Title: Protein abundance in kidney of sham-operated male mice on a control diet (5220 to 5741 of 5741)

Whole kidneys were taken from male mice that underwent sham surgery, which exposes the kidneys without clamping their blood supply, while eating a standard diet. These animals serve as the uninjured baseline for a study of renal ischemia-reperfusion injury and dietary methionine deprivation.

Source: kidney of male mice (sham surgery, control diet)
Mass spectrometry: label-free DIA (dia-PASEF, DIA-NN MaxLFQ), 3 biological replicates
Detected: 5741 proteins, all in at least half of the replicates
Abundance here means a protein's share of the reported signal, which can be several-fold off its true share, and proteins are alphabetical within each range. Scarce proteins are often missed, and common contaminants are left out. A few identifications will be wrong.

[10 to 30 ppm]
gene	name
Abcd4	Lysosomal cobalamin transporter ABCD4
Ankrd44	Serine/threonine-protein phosphatase 6 regulatory ankyrin repeat subunit B
Ap4m1	AP-4 complex subunit mu-1
Cd5l	CD5 antigen-like
Cfap418	Cilia- and flagella-associated protein 418
Cldn4	Claudin-4
Cnot7	CCR4-NOT transcription complex subunit 7
Col3a1	Collagen alpha-1(III) chain
Dgkz	Diacylglycerol kinase zeta
Dph2	2-(3-amino-3-carboxypropyl)histidine synthase subunit 2
Dync2li1	Cytoplasmic dynein 2 light intermediate chain 1
Edem3	ER degradation-enhancing alpha-mannosidase-like protein 3
Ercc2	General transcription and DNA repair factor IIH helicase subunit XPD
Exd2	Exonuclease 3'-5' domain-containing protein 2
F7	Coagulation factor VII
Fam76a	Protein FAM76A
Fgd3	FYVE, RhoGEF and PH domain-containing protein 3
Golga1	Golgin subfamily A member 1
Igfbp3	Insulin-like growth factor-binding protein 3
Ireb2	Iron-responsive element-binding protein 2
Isy1	Pre-mRNA-splicing factor ISY1 homolog
Maea	E3 ubiquitin-protein transferase MAEA
Mbd2	Methyl-CpG-binding domain protein 2
Mcl1	Induced myeloid leukemia cell differentiation protein Mcl-1 homolog
Mpp2	MAGUK p55 subfamily member 2
Mpped2	Metallophosphoesterase MPPED2
Mtmr3	Phosphatidylinositol-3,5-bisphosphate 3-phosphatase MTMR3
Myo9b	Unconventional myosin-IXb
Ncbp2	Nuclear cap-binding protein subunit 2
Nckipsd	NCK-interacting protein with SH3 domain
Nmd3	60S ribosomal export protein NMD3
Nsun6	tRNA (cytosine(72)-C(5))-methyltransferase NSUN6
Parg	Poly(ADP-ribose) glycohydrolase
Pcmtd2	Protein-L-isoaspartate O-methyltransferase domain-containing protein 2
Pcnp	PEST proteolytic signal-containing nuclear protein
Phospho2	Pyridoxal phosphate phosphatase PHOSPHO2
Ppil2	RING-type E3 ubiquitin-protein ligase PPIL2
Ppm1l	Protein phosphatase 1L
Ppp3cb	Serine/threonine-protein phosphatase 2B catalytic subunit beta isoform
Prom1	Prominin-1
Rabl3	Rab-like protein 3
Raf1	RAF proto-oncogene serine/threonine-protein kinase
Ralgapa1	Ral GTPase-activating protein subunit alpha-1
Rnf2	E3 ubiquitin-protein ligase RING2
Rnf7	RING-box protein 2
Rrm1	Ribonucleoside-diphosphate reductase large subunit
Rrp12	RRP12-like protein
Sbno1	Protein strawberry notch homolog 1
Shkbp1	SH3KBP1-binding protein 1
Skap2	Src kinase-associated phosphoprotein 2
Slc12a4	Solute carrier family 12 member 4
Slc20a2	Sodium-dependent phosphate transporter 2
Slc25a30	Kidney mitochondrial carrier protein 1
Slc25a44	Solute carrier family 25 member 44
Slc35a1	CMP-sialic acid transporter
Slc43a1	Large neutral amino acids transporter small subunit 3
Srbd1	S1 RNA-binding domain-containing protein 1
Stk11ip	Serine/threonine-protein kinase 11-interacting protein
Tab1	TGF-beta-activated kinase 1 and MAP3K7-binding protein 1
Tek	Angiopoietin-1 receptor
Tfcp2l1	Transcription factor CP2-like protein 1
Tsc1	Hamartin
Ubl7	Ubiquitin-like protein 7
Vmac	Vimentin-type intermediate filament-associated coiled-coil protein
Ypel5	Protein yippee-like 5
Zmynd11	Zinc finger MYND domain-containing protein 11

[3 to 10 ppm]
symbol	protein
Aasdhppt	L-aminoadipate-semialdehyde dehydrogenase-phosphopantetheinyl transferase
Aatf	Protein AATF
Abca9	ATP-binding cassette sub-family A member 9
Abhd5	1-acylglycerol-3-phosphate O-acyltransferase ABHD5
Abi3	ABI gene family member 3
Abl1	Tyrosine-protein kinase ABL1
Abl2	Tyrosine-protein kinase ABL2
Acbd6	Acyl-CoA-binding domain-containing protein 6
Adamts1	A disintegrin and metalloproteinase with thrombospondin motifs 1
Adamtsl4	ADAMTS-like protein 4
Adar	Double-stranded RNA-specific adenosine deaminase
Adarb1	Double-stranded RNA-specific editase 1
Adck2	Uncharacterized aarF domain-containing protein kinase 2
Adcy9	Adenylate cyclase type 9
Adgrl2	Adhesion G protein-coupled receptor L2
Adgrl4	Adhesion G protein-coupled receptor L4
Aida	Axin interactor, dorsalization-associated protein
Akap8l	A-kinase anchor protein 8-like
Aldh1l2	Mitochondrial 10-formyltetrahydrofolate dehydrogenase
Aldh3b1	Aldehyde dehydrogenase family 3 member B1
Alg6	Dolichyl pyrophosphate Man9GlcNAc2 alpha-1,3-glucosyltransferase
Alkbh6	Probable RNA/DNA demethylase ALKBH6
Amdhd1	Probable imidazolonepropionase
Amy1	Alpha-amylase 1
Anapc4	Anaphase-promoting complex subunit 4
Ang	Angiogenin
Angptl2	Angiopoietin-related protein 2
Ankzf1	tRNA endonuclease ANKZF1
Apc	Adenomatous polyposis coli protein
Apcs	Serum amyloid P-component
Aplf	Aprataxin and PNK-like factor
Arap1	Arf-GAP with Rho-GAP domain, ANK repeat and PH domain-containing protein 1
Arap3	Arf-GAP with Rho-GAP domain, ANK repeat and PH domain-containing protein 3
Arfrp1	ADP-ribosylation factor-related protein 1
Arhgap42	Rho GTPase-activating protein 42
Arid4b	AT-rich interactive domain-containing protein 4B
Arsg	Arylsulfatase G
Art3	Ecto-ADP-ribosyltransferase 3
Ascc2	Activating signal cointegrator 1 complex subunit 2
Atg2b	Autophagy-related protein 2 homolog B
Atrn	Attractin
Atxn1l	Ataxin-1-like
Axl	Tyrosine-protein kinase receptor UFO
Basp1	Brain acid soluble protein 1
Bfar	Bifunctional apoptosis regulator
Bmi1	Polycomb complex protein BMI-1
Bod1l	Biorientation of chromosomes in cell division protein 1-like 1
Bpifa2	BPI fold-containing family A member 2
Braf	Serine/threonine-protein kinase B-raf
Bud13	BUD13 homolog
C1qb	Complement C1q subcomponent subunit B
Caap1	Caspase activity and apoptosis inhibitor 1
Camsap2	Calmodulin-regulated spectrin-associated protein 2
Casc3	Protein CASC3
Cbl	E3 ubiquitin-protein ligase CBL
Ccdc86	Coiled-coil domain-containing protein 86
Ccdc97	Coiled-coil domain-containing protein 97
Ccn1	CCN family member 1
Ccny	Cyclin-Y
Cdc34	Ubiquitin-conjugating enzyme E2 R1
Cdh11	Cadherin-11
Cdk13	Cyclin-dependent kinase 13
Cdk8	Cyclin-dependent kinase 8
Ceacam2	Cell adhesion molecule CEACAM2
Cebpz	CCAAT/enhancer-binding protein zeta
Cemip2	Cell surface hyaluronidase
Cend1	Cell cycle exit and neuronal differentiation protein 1
Cep135	Centrosomal protein of 135 kDa
Cetn3	Centrin-3
Cfap20	Cilia- and flagella-associated protein 20
Cfap36	Cilia- and flagella-associated protein 36
Chd2	Chromodomain-helicase-DNA-binding protein 2
Chia	Acidic mammalian chitinase
Clec16a	Protein CLEC16A
Clgn	Calmegin
Clic3	Chloride intracellular channel protein 3
Cmc4	Cx9C motif-containing protein 4
Cnot11	CCR4-NOT transcription complex subunit 11
Cnot2	CCR4-NOT transcription complex subunit 2
Coa5	Cytochrome c oxidase assembly factor 5
Colec12	Collectin-12
Cox10	Protoheme IX farnesyltransferase, mitochondrial
Cpeb2	Cytoplasmic polyadenylation element-binding protein 2
Cpne2	Copine-2
Crb2	Protein crumbs homolog 2
Crnkl1	Crooked neck-like protein 1
Cstf2t	Cleavage stimulation factor subunit 2 tau variant
Ctc1	CST complex subunit CTC1
Ctsc	Dipeptidyl peptidase 1
Cwc27	Spliceosome-associated protein CWC27 homolog
Cyld	Ubiquitin carboxyl-terminal hydrolase CYLD
Cyp2c23	Cytochrome P450 2C44
Cyrib	CYFIP-related Rac1 interactor B
Daglb	Diacylglycerol lipase-beta
Ddhd1	Phospholipase DDHD1
Ddx24	ATP-dependent RNA helicase DDX24
Ddx28	Probable ATP-dependent RNA helicase DDX28
Ddx49	Probable ATP-dependent RNA helicase DDX49
Ddx51	ATP-dependent RNA helicase DDX51
Ddx54	ATP-dependent RNA helicase DDX54
Dicer1	Endoribonuclease Dicer
Dimt1	Dimethyladenosine transferase
Dipk1a	Divergent protein kinase domain 1A
Dis3l	DIS3-like exonuclease 1
Dnaaf9	Dynein axonemal assembly factor 9
Dnajc15	DnaJ homolog subfamily C member 15
Dnase2	Deoxyribonuclease-2-alpha
Dock10	Dedicator of cytokinesis protein 10
Dohh	Deoxyhypusine hydroxylase
Dph1	2-(3-amino-3-carboxypropyl)histidine synthase subunit 1
Dpy19l3	Protein C-mannosyl-transferase DPY19L3
Dstyk	Dual serine/threonine and tyrosine protein kinase
Dtna	Dystrobrevin alpha
Dtx3l	E3 ubiquitin-protein ligase DTX3L
Dusp22	Dual specificity protein phosphatase 22
Dync2i1	Cytoplasmic dynein 2 intermediate chain 1
Dynlt1	Dynein light chain Tctex-type 1
Edrf1	Erythroid differentiation-related factor 1
Ehmt1	Histone-lysine N-methyltransferase EHMT1
Eif2d	Eukaryotic translation initiation factor 2D
Emc9	ER membrane protein complex subunit 9
Emg1	Ribosomal RNA small subunit methyltransferase NEP1
Epha2	Ephrin type-A receptor 2
Epn2	Epsin-2
Eps8l1	Epidermal growth factor receptor kinase substrate 8-like protein 1
Ercc4	DNA repair endonuclease XPF
Esrrg	Estrogen-related receptor gamma
Etfbkmt	Electron transfer flavoprotein beta subunit lysine methyltransferase
Exosc4	Exosome complex component RRP41
Fam110a	Protein FAM110A
Fam120b	Constitutive coactivator of peroxisome proliferator-activated receptor gamma
Fbxl20	F-box/LRR-repeat protein 20
Fdft1	Squalene synthase
Ferry3	FERRY endosomal RAB5 effector complex subunit 3
Fmn1	Formin-1
Fndc3b	Fibronectin type III domain-containing protein 3B
Focad	Focadhesin
Frmd4b	FERM domain-containing protein 4B
Gab2	GRB2-associated-binding protein 2
Gas6	Growth arrest-specific protein 6
Gdpd1	Lysophospholipase D GDPD1
Gga3	ADP-ribosylation factor-binding protein GGA3
Ggh	Gamma-glutamyl hydrolase
Gimap8	GTPase IMAP family member 8
Gimap9	GTPase IMAP family member 9
Gnl3	Guanine nucleotide-binding protein-like 3
Gnl3l	Guanine nucleotide-binding protein-like 3-like protein
Gnptg	N-acetylglucosamine-1-phosphotransferase subunit gamma
Golim4	Golgi integral membrane protein 4
Gpat4	Glycerol-3-phosphate acyltransferase 4
Gpatch1	G patch domain-containing protein 1
Gpn1	GPN-loop GTPase 1
Gprc5a	Retinoic acid-induced protein 3
Gps2	G protein pathway suppressor 2
Grb14	Growth factor receptor-bound protein 14
Grk5	G protein-coupled receptor kinase 5
Gsdme	Gasdermin-E
Gtf2e2	General transcription factor IIE subunit 2
Gulp1	PTB domain-containing engulfment adapter protein 1
Gys2	Glycogen [starch] synthase, liver
H2-T23	H-2 class I histocompatibility antigen, D-37 alpha chain
Haghl	Hydroxyacylglutathione hydrolase-like protein
Heatr5a	HEAT repeat-containing protein 5A
Heatr6	HEAT repeat-containing protein 6
Hemk1	MTRF1L release factor glutamine methyltransferase
Heph	Hephaestin
Herpud2	Homocysteine-responsive endoplasmic reticulum-resident ubiquitin-like domain member 2 protein
Hmg20a	High mobility group protein 20A
Hps6	BLOC-2 complex member HPS6
Hs2st1	Heparan sulfate 2-O-sulfotransferase 1
Idnk	Probable gluconokinase
Ift74	Intraflagellar transport protein 74 homolog
Ift81	Intraflagellar transport protein 81 homolog
Igfbp2	Insulin-like growth factor-binding protein 2
Igfbp5	Insulin-like growth factor-binding protein 5
Ikbip	Inhibitor of nuclear factor kappa-B kinase-interacting protein
Il6st	Interleukin-6 receptor subunit beta
Ints14	Integrator complex subunit 14
Ints2	Integrator complex subunit 2
Ipo11	Importin-11
Ipo13	Importin-13
Iqsec2	IQ motif and SEC7 domain-containing protein 2
Irs2	Insulin receptor substrate 2
Itgb4	Integrin beta-4
Jmy	Junction-mediating and -regulatory protein
Kcnab2	Voltage-gated potassium channel subunit beta-2
Kifbp	KIF-binding protein
Klhl2	Kelch-like protein 2
Kpna2	Importin subunit alpha-1
Lcn2	Neutrophil gelatinase-associated lipocalin
Ldlr	Low-density lipoprotein receptor
Leng8	Leukocyte receptor cluster member 8 homolog
Llgl1	Lethal(2) giant larvae protein homolog 1
Loxl2	Lysyl oxidase homolog 2
Loxl4	Lysyl oxidase homolog 4
Lpar6	Lysophosphatidic acid receptor 6
Lrrc41	Leucine-rich repeat-containing protein 41
Lrrc8b	Volume-regulated anion channel subunit LRRC8B
Lrsam1	E3 ubiquitin-protein ligase LRSAM1
Ltv1	Protein LTV1 homolog
Lyar	Cell growth-regulating nucleolar protein
Mafg	Transcription factor MafG
Magi3	Membrane-associated guanylate kinase, WW and PDZ domain-containing protein 3
Map3k2	Mitogen-activated protein kinase kinase kinase 2
Map4k5	Mitogen-activated protein kinase kinase kinase kinase 5
Map7d1	MAP7 domain-containing protein 1
Mapkap1	Target of rapamycin complex 2 subunit MAPKAP1
Matn2	Matrilin-2
Mcm3	DNA replication licensing factor MCM3
Mcm3ap	Germinal-center associated nuclear protein
Mcm5	DNA replication licensing factor MCM5
Mcm6	DNA replication licensing factor MCM6
Mdc1	Mediator of DNA damage checkpoint protein 1
Med1	Mediator of RNA polymerase II transcription subunit 1
Med13	Mediator of RNA polymerase II transcription subunit 13
Med14	Mediator of RNA polymerase II transcription subunit 14
Med24	Mediator of RNA polymerase II transcription subunit 24
Men1	Menin
Mettl16	RNA N(6)-adenosine-methyltransferase METTL16
Mettl3	N(6)-adenosine-methyltransferase catalytic subunit METTL3
Mettl5	rRNA N(6)-adenosine-methyltransferase METTL5
Micall1	MICAL-like protein 1
Mif4gd	MIF4G domain-containing protein
Mkln1	Muskelin
Mrps2	Small ribosomal subunit protein uS2m
Mrs2	Magnesium transporter MRS2 homolog, mitochondrial
Msrb1	Methionine-R-sulfoxide reductase B1
Msrb3	Methionine-R-sulfoxide reductase B3, mitochondrial
Mterf3	Transcription termination factor 3, mitochondrial
Mvk	Mevalonate kinase
Myo9a	Unconventional myosin-IXa
Nat8f2	N-acetyltransferase family 8 member 2
Natd1	Protein NATD1
Nbea	Neurobeachin
Ncdn	Neurochondrin
Nectin3	Nectin-3
Nelfa	Negative elongation factor A
Nelfe	Negative elongation factor E
Nexn	Nexilin
Ngp	Neutrophilic granule protein
Nifk	MKI67 FHA domain-interacting nucleolar phosphoprotein
Nme7	Nucleoside diphosphate kinase homolog 7
Noc3l	Nucleolar complex protein 3 homolog
Nom1	Nucleolar MIF4G domain-containing protein 1
Nop9	Nucleolar protein 9
Nosip	Nitric oxide synthase-interacting protein
Notch1	Neurogenic locus notch homolog protein 1
Nsa2	Ribosome biogenesis protein NSA2 homolog
Nsd3	Histone-lysine N-methyltransferase NSD3
Ntn1	Netrin-1
Oas1a	2'-5'-oligoadenylate synthase 1A
Ogfod1	Prolyl 3-hydroxylase OGFOD1
Oma1	Metalloendopeptidase OMA1, mitochondrial
Optn	Optineurin
Osbpl5	Oxysterol-binding protein-related protein 5
Oxr1	Oxidation resistance protein 1
Pam	Peptidyl-glycine alpha-amidating monooxygenase
Pan3	PAN2-PAN3 deadenylation complex subunit Pan3
Papola	Poly(A) polymerase alpha
Patl1	Protein PAT1 homolog 1
Pcdh12	Protocadherin-12
Pdcl	Phosducin-like protein
Pde4d	3',5'-cyclic-AMP phosphodiesterase 4D
Pdss2	All trans-polyprenyl-diphosphate synthase PDSS2
Pgcka1	PDCD10 and GCKIII kinases-associated protein 1
Phf6	PHD finger protein 6
Phip	PH-interacting protein
Pip5k1c	Phosphatidylinositol 4-phosphate 5-kinase type-1 gamma
Pja1	E3 ubiquitin-protein ligase Praja-1
Pkhd1	Fibrocystin
Plek	Pleckstrin
Plekha2	Pleckstrin homology domain-containing family A member 2
Plekhg5	Pleckstrin homology domain-containing family G member 5
Plekhm2	Pleckstrin homology domain-containing family M member 2
Plpp1	Phospholipid phosphatase 1
Pogz	Pogo transposable element with ZNF domain
Polr2l	DNA-directed RNA polymerases I, II, and III subunit RPABC5
Polr3c	DNA-directed RNA polymerase III subunit RPC3
Pom121	Nuclear envelope pore membrane protein POM 121
Pomt2	Protein O-mannosyl-transferase 2
Ppil3	Peptidyl-prolyl cis-trans isomerase-like 3
Ppip5k1	Inositol hexakisphosphate and diphosphoinositol-pentakisphosphate kinase 1
Ppp1r10	Serine/threonine-protein phosphatase 1 regulatory subunit 10
Prepl	Prolyl endopeptidase-like
Prkg1	cGMP-dependent protein kinase 1
Prmt3	Protein arginine N-methyltransferase 3
Pstpip2	Proline-serine-threonine phosphatase-interacting protein 2
Ptma	Prothymosin alpha
Ptms	Parathymosin
Ptpn3	Tyrosine-protein phosphatase non-receptor type 3
Ptprm	Receptor-type tyrosine-protein phosphatase mu
Pum3	Pumilio homolog 3
Pus7	Pseudouridylate synthase 7 homolog
Qsox2	Sulfhydryl oxidase 2
Rab11fip2	Rab11 family-interacting protein 2
Rab20	Ras-related protein Rab-20
Rab27b	Ras-related protein Rab-27B
Rasa3	Ras GTPase-activating protein 3
Rassf8	Ras association domain-containing protein 8
Rb1	Retinoblastoma-associated protein
Rb1cc1	RB1-inducible coiled-coil protein 1
Rbl2	Retinoblastoma-like protein 2
Rbm45	RNA-binding protein 45
Rbsn	Rabenosyn-5
Rcl1	RNA 3'-terminal phosphate cyclase-like protein
Rell1	RELT-like protein 1
Required	Required for drug-induced death protein 1
Retnlg	Resistin-like gamma
Rexo4	RNA exonuclease 4
Rfc4	Replication factor C subunit 4
Rffl	E3 ubiquitin-protein ligase rififylin
Rgs10	Regulator of G-protein signaling 10
Rgs6	Regulator of G-protein signaling 6
Rhpn2	Rhophilin-2
Riox1	Ribosomal oxygenase 1
Rlig1	RNA ligase 1
Rnaseh2b	Ribonuclease H2 subunit B
Rnf11	RING finger protein 11
Rnf31	E3 ubiquitin-protein ligase RNF31
Rngtt	mRNA-capping enzyme
Robo4	Roundabout homolog 4
Ropn1l	Ropporin-1-like protein
Rpf2	Ribosome production factor 2 homolog
Rps6ka5	Ribosomal protein S6 kinase alpha-5
Rps6kb2	Ribosomal protein S6 kinase beta-2
Rrp15	RRP15-like protein
Rxra	Retinoic acid receptor RXR-alpha
Saa1	Serum amyloid A-1 protein
Sash1	SAM and SH3 domain-containing protein 1
Sbspon	Somatomedin-B and thrombospondin type-1 domain-containing protein
Sc5d	Lathosterol oxidase
Scaf8	SR-related and CTD-associated factor 8
Sdc4	Syndecan-4
Sec14l1	SEC14-like protein 1
Secisbp2l	Selenocysteine insertion sequence-binding protein 2-like
Sema3c	Semaphorin-3C
Sema4a	Semaphorin-4A
Sema7a	Semaphorin-7A
Septin5	Septin-5
Sergef	Secretion-regulating guanine nucleotide exchange factor
Sgtb	Small glutamine-rich tetratricopeptide repeat-containing protein beta
Sh3bp4	SH3 domain-binding protein 4
Sike1	Suppressor of IKBKE 1
Slc25a29	Mitochondrial basic amino acids transporter
Slu7	Pre-mRNA-splicing factor SLU7
Smc6	Structural maintenance of chromosomes protein 6
Smg1	Serine/threonine-protein kinase SMG1
Smtnl2	Smoothelin-like protein 2
Smurf2	E3 ubiquitin-protein ligase SMURF2
Smyd2	N-lysine methyltransferase SMYD2
Snrk	SNF-related serine/threonine-protein kinase
Sowahb	Ankyrin repeat domain-containing protein SOWAHB
Spast	Spastin
Spats2l	SPATS2-like protein
Spen	Msx2-interacting protein
Sphk1	Sphingosine kinase 1
Spink1	Serine protease inhibitor Kazal-type 1
Srd5a3	Polyprenal reductase
Srgap1	SLIT-ROBO Rho GTPase-activating protein 1
St3gal6	Type 2 lactosamine alpha-2,3-sialyltransferase
Stk10	Serine/threonine-protein kinase 10
Syf2	Pre-mRNA-splicing factor SYF2
Syne3	Nesprin-3
Synpo2	Synaptopodin-2
Sytl2	Synaptotagmin-like protein 2
Taf1	Transcription initiation factor TFIID subunit 1
Taf5l	TAF5-like RNA polymerase II p300/CBP-associated factor-associated factor 65 kDa subunit 5L
Tarbp2	RISC-loading complex subunit TARBP2
Tbc1d2	TBC1 domain family member 2A
Tbl3	Transducin beta-like protein 3
Tcf25	Ribosome quality control complex subunit TCF25
Terf2ip	Telomeric repeat-binding factor 2-interacting protein 1
Tgfbr1	TGF-beta receptor type-1
Tjap1	Tight junction-associated protein 1
Tmem129	E3 ubiquitin-protein ligase TM129
Tmem175	Endosomal/lysosomal proton channel TMEM175
Tmem41a	Transmembrane protein 41A
Tmem87b	Transmembrane protein 87B
Tmod1	Tropomodulin-1
Tnfaip1	BTB/POZ domain-containing adapter for CUL3-mediated RhoA degradation protein 2
Tnfrsf21	Tumor necrosis factor receptor superfamily member 21
Toe1	Target of EGR1 protein 1
Tor1b	Torsin-1B
Tor2a	Torsin-2A
Tox4	TOX high mobility group box family member 4
Tppp3	Tubulin polymerization-promoting protein family member 3
Traf7	E3 ubiquitin-protein ligase TRAF7
Trappc14	Trafficking protein particle complex subunit 14
Triap1	TP53-regulated inhibitor of apoptosis 1
Trim21	E3 ubiquitin-protein ligase TRIM21
Trim56	E3 ubiquitin-protein ligase TRIM56
Trim65	E3 ubiquitin-protein ligase TRIM65
Trrap	Transformation/transcription domain-associated protein
Tsen2	tRNA-splicing endonuclease subunit Sen2
Ttc33	Tetratricopeptide repeat protein 33
Ttc39b	Tetratricopeptide repeat protein 39B
Tti1	TELO2-interacting protein 1 homolog
Tusc3	Dolichyl-diphosphooligosaccharide--protein glycosyltransferase subunit TUSC3
Twf2	Twinfilin-2
Tyw3	tRNA wybutosine-synthesizing protein 3 homolog
Ube2j1	Ubiquitin-conjugating enzyme E2 J1
UPF0415	UPF0415 protein C7orf25 homolog
Upk2	Uroplakin-2
Urgcp	Up-regulator of cell proliferation
Uri1	Unconventional prefoldin RPB5 interactor
Usf1	Upstream stimulatory factor 1
Usp30	Ubiquitin carboxyl-terminal hydrolase 30
Usp33	Ubiquitin carboxyl-terminal hydrolase 33
Usp48	Ubiquitin carboxyl-terminal hydrolase 48
Utp14a	U3 small nucleolar RNA-associated protein 14 homolog A
Utp18	U3 small nucleolar RNA-associated protein 18 homolog
Vamp4	Vesicle-associated membrane protein 4
Vamp7	Vesicle-associated membrane protein 7
Vasn	Vasorin
Vcam1	Vascular cell adhesion protein 1
Vezt	Vezatin
Vma22	Vacuolar ATPase assembly protein VMA22
Vps13b	Intermembrane lipid transfer protein VPS13B
Vps37b	Vacuolar protein sorting-associated protein 37B
Vps54	Vacuolar protein sorting-associated protein 54
Wac	WW domain-containing adapter protein with coiled-coil
Wapl	Wings apart-like protein homolog
Wbp4	WW domain-binding protein 4
Wdr19	WD repeat-containing protein 19
Wdr35	WD repeat-containing protein 35
Wdr4	tRNA (guanine-N(7)-)-methyltransferase non-catalytic subunit WDR4
Wdr46	WD repeat-containing protein 46
Wdr55	WD repeat-containing protein 55
Wdr70	WD repeat-containing protein 70
Wdr83	WD repeat domain-containing protein 83
Wdr89	WD repeat-containing protein 89
Wfs1	Wolframin
Wipi1	WD repeat domain phosphoinositide-interacting protein 1
Wtap	Pre-mRNA-splicing regulator WTAP
Xiap	E3 ubiquitin-protein ligase XIAP
Yap1	Transcriptional coactivator YAP1
Ybx2	Y-box-binding protein 2
Yif1b	Protein YIF1B
Zc3h4	Zinc finger CCCH domain-containing protein 4
Zfp36l1	mRNA decay activator protein ZFP36L1
Zmym2	Zinc finger MYM-type protein 2
Znf185	Zinc finger protein 185
Znf431	Zinc finger protein 431
Zyg11b	Protein zyg-11 homolog B

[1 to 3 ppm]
gene_name	protein_name
Alox12	Polyunsaturated fatty acid lipoxygenase ALOX12
Arih2	E3 ubiquitin-protein ligase ARIH2
Ctsg	Cathepsin G
E2f4	Transcription factor E2F4
Frmd4a	FERM domain-containing protein 4A
Osmr	Oncostatin-M-specific receptor subunit beta
P3h1	Prolyl 3-hydroxylase 1
Plat	Tissue-type plasminogen activator
Ppan	Suppressor of SWI4 1 homolog
Ppp6r2	Serine/threonine-protein phosphatase 6 regulatory subunit 2
Utp25	U3 small nucleolar RNA-associated protein 25 homolog
Ybx1	Y-box-binding protein 1